# FTCD-L, Formiminotransferase cyclodeaminase-like protein in Arabidopsis thaliana [Q9SKT4]

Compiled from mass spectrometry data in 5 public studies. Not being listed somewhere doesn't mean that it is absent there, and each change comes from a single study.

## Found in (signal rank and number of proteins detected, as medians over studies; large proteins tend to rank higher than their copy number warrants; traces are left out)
- seed  rank 3800 of 7800 (1 study)
- seedling  rank 3600 of 6300 (3 studies, 3300 to 3900)

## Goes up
- Arabidopsis thaliana plants; nitrogen starvation vs control with nitrogen, in atg5 knockout: 3.5-fold (n=4)